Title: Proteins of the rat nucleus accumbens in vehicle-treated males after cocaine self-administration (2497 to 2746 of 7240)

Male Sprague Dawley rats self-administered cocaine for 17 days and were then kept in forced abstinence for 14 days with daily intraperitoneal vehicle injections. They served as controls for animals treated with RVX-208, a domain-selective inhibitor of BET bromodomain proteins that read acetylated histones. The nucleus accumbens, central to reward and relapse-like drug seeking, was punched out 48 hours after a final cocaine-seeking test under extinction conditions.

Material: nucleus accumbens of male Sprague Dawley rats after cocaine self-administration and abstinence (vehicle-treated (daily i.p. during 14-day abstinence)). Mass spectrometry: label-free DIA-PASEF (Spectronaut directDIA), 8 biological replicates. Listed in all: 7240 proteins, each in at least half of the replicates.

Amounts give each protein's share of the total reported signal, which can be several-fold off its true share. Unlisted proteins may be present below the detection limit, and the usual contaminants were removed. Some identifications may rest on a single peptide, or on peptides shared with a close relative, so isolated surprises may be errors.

2497. Them6	72 ppm
2498. Hnrnph3	72 ppm
2499. Eif6	72 ppm
2500. Syn3	72 ppm
2501. Ciapin1	72 ppm
2502. Stt3a	72 ppm
2503. Cacna2d2	72 ppm
2504. Ttc19	72 ppm
2505. Romo1	72 ppm
2506. Slc4a7	72 ppm
2507. Pank4	72 ppm
2508. Tsr2	72 ppm
2509. Lamtor1	72 ppm
2510. Trappc9	72 ppm
2511. Dazap1	72 ppm
2512. Mfn2	72 ppm
2513. C1qb	72 ppm
2514. Ube3a	71 ppm
2515. Fkbp8	71 ppm
2516. Pdpk1	71 ppm
2517. Slc24a4	71 ppm
2518. Uprt	71 ppm
2519. Hcn1	71 ppm
2520. Lrrc59	71 ppm
2521. Blmh	71 ppm
2522. Ddost	71 ppm
2523. Kif1c	71 ppm
2524. Sntb1	71 ppm
2525. Vps16	71 ppm
2526. Bcas3	71 ppm
2527. Ap3m1	71 ppm
2528. Dync1i2	71 ppm
2529. Acss2	71 ppm
2530. Mblac2	71 ppm
2531. Tiprl	71 ppm
2532. Mrpl46	71 ppm
2533. Pvalb	71 ppm
2534. Abhd12	71 ppm
2535. Relch	71 ppm
2536. Ruvbl1	71 ppm
2537. Oscp1	71 ppm
2538. Gna11	71 ppm
2539. Fam107a	71 ppm
2540. Htt	70 ppm
2541. Cp	70 ppm
2542. Thrap3	70 ppm
2543. Ttyh3	70 ppm
2544. Pafah1b3	70 ppm
2545. Fxr1	70 ppm
2546. Ncln	70 ppm
2547. Hsd17b4	70 ppm
2548. Ccdc22	70 ppm
2549. Ranbp9	70 ppm
2550. AABR07060872.1	70 ppm
2551. Fsd1l	70 ppm
2552. Kcna1	70 ppm
2553. Pgk2	70 ppm
2554. Tph2	70 ppm
2555. Mapk8ip3	70 ppm
2556. Abhd6	70 ppm
2557. Nln	70 ppm
2558. Cystm1	70 ppm
2559. Slc15a2	70 ppm
2560. Pcdh9	70 ppm
2561. Atat1	70 ppm
2562. Ubxn6	70 ppm
2563. Tmem160	70 ppm
2564. Ptbp2	70 ppm
2565. Nrxn3	70 ppm
2566. Cpne4	70 ppm
2567. Rasgrf1	70 ppm
2568. Nagk	70 ppm
2569. Sat2	70 ppm
2570. Akap17a	70 ppm
2571. Fbxo41	70 ppm
2572. Emc2	70 ppm
2573. Qki	70 ppm
2574. Ppp3cc	70 ppm
2575. Snrpg	69 ppm
2576. Nup54	69 ppm
2577. Nrxn2	69 ppm
2578. Pygl	69 ppm
2579. Plaa	69 ppm
2580. Mrps31	69 ppm
2581. ENSRNOG00000066500	69 ppm
2582. Abca8a	69 ppm
2583. Stx5	69 ppm
2584. Apod	69 ppm
2585. Dnaja4	69 ppm
2586. Fam136a	69 ppm
2587. Stk32c	69 ppm
2588. Nedd8	69 ppm
2589. Ppp1r12c	69 ppm
2590. Trio	69 ppm
2591. Plxnd1	69 ppm
2592. Prkar1b	69 ppm
2593. Hapln4	69 ppm
2594. Serpinb1a	69 ppm
2595. Lrrc8a	69 ppm
2596. Atg2b	69 ppm
2597. Txnrd1	69 ppm
2598. Nptxr	69 ppm
2599. Lsm14b	69 ppm
2600. Dmac1	69 ppm
2601. Akr7a2	69 ppm
2602. Cacnb3	69 ppm
2603. Tars3	69 ppm
2604. Hgs	69 ppm
2605. Csnk2a2	69 ppm
2606. Grin1	69 ppm
2607. Foxred1	68 ppm
2608. Cyb5a	68 ppm
2609. Kif1b	68 ppm
2610. Kyat1	68 ppm
2611. Robo1	68 ppm
2612. Ppme1	68 ppm
2613. Elmo1	68 ppm
2614. Gbe1	68 ppm
2615. Mtmr2	68 ppm
2616. Gpr37	68 ppm
2617. Pmpca	68 ppm
2618. Lrfn3	68 ppm, seen in 7 of 8
2619. Usp10	68 ppm
2620. Lcp1	68 ppm
2621. Impdh1	68 ppm
2622. Acy1a	68 ppm
2623. Sv2c	68 ppm
2624. S1pr5	68 ppm
2625. Bnip1	68 ppm
2626. Tmod3	68 ppm
2627. Drg2	68 ppm
2628. Aldh1a2	68 ppm
2629. Ufc1	68 ppm
2630. Iqsec3	68 ppm
2631. Ccdc124	68 ppm
2632. Cpd	68 ppm
2633. Ethe1	68 ppm
2634. Nedd4	68 ppm
2635. Bckdha	68 ppm
2636. Echdc1	68 ppm
2637. Coq3	68 ppm
2638. Nfia	68 ppm
2639. Me2	68 ppm
2640. Rdh14	68 ppm
2641. Hbs1l	68 ppm
2642. Mprip	67 ppm
2643. Hmgcll1	67 ppm
2644. Ddx3y	67 ppm
2645. Agrn	67 ppm
2646. Cntnap2	67 ppm
2647. Dkc1	67 ppm
2648. Heatr3	67 ppm
2649. Cdc42ep4	67 ppm
2650. Gtf2i	67 ppm
2651. Ddi2	67 ppm
2652. Mlec	67 ppm
2653. Araf	67 ppm
2654. Acsl1	67 ppm
2655. Slc25a24	67 ppm
2656. Tmt1a	67 ppm
2657. Ppp2r5b	67 ppm
2658. Rnf20	67 ppm
2659. Rmdn3	67 ppm
2660. Shisa4	67 ppm
2661. Azi2	67 ppm
2662. Lum	67 ppm, seen in 7 of 8
2663. Dnajb1	67 ppm
2664. Mdp1	67 ppm
2665. Pip4p1	67 ppm
2666. Dnajb4	67 ppm
2667. Adpgk	67 ppm
2668. Bola2l2	67 ppm
2669. Mrpl58	67 ppm
2670. Rab27b	67 ppm
2671. Ntn5	67 ppm
2672. Scn8a	67 ppm
2673. Raly	67 ppm
2674. Hba-a3	67 ppm
2675. Cbr3	67 ppm
2676. Trappc14	67 ppm
2677. Tsnax	67 ppm
2678. Paics	67 ppm
2679. Rhof	67 ppm
2680. Lgals1	67 ppm
2681. Yars1	67 ppm
2682. Farp1	67 ppm
2683. Gucy1a1	67 ppm
2684. Sec13	67 ppm
2685. Fam171a1	67 ppm
2686. Gcdh	66 ppm
2687. Cbr1l3	66 ppm
2688. Trim9	66 ppm
2689. Rpn2	66 ppm
2690. Pcp4l1	66 ppm
2691. Atad1	66 ppm
2692. Sipa1l1	66 ppm
2693. Arhgap44	66 ppm
2694. Cdip1	66 ppm
2695. Uggt1	66 ppm
2696. Flnc	66 ppm
2697. Rabif	66 ppm
2698. Csrp2	66 ppm, seen in 7 of 8
2699. Kif15	66 ppm
2700. mrpl11	66 ppm
2701. Gabra2	66 ppm
2702. Lrrc47	66 ppm
2703. Snap29	66 ppm
2704. Srp9	66 ppm
2705. Sh3bgrl2	66 ppm
2706. Plek	66 ppm
2707. Clasp1	66 ppm
2708. Adprh	66 ppm
2709. Lin7c	66 ppm
2710. Hapln2	66 ppm
2711. Ube2f	66 ppm
2712. Lama5	66 ppm
2713. Paip1	66 ppm
2714. Brsk1	66 ppm
2715. Arhgef7	66 ppm
2716. Golm2	66 ppm
2717. Stk39	66 ppm
2718. Cntfr	66 ppm
2719. Bfar	66 ppm
2720. Lsm2	66 ppm
2721. Nmral1	66 ppm
2722. Ddx49	66 ppm
2723. Rac3	66 ppm
2724. Abhd11	66 ppm
2725. Stxbp5l	66 ppm
2726. Sdhc	66 ppm
2727. Psmd5	66 ppm
2728. Adgrl1	66 ppm
2729. Cracd	66 ppm
2730. Larp1	66 ppm
2731. Nop56	66 ppm
2732. H1f10	65 ppm
2733. Ttc9b	65 ppm
2734. Mlycd	65 ppm
2735. Gucy2f	65 ppm, seen in 7 of 8
2736. Ap1s1	65 ppm
2737. Nudt2	65 ppm
2738. Vcl	65 ppm
2739. Cbx5	65 ppm
2740. Wdr5	65 ppm
2741. Mrm3	65 ppm
2742. Rnf5	65 ppm, seen in 5 of 8
2743. Enpp4	65 ppm
2744. Rpl24	65 ppm
2745. Jag2	65 ppm
2746. Gpcpd1	65 ppm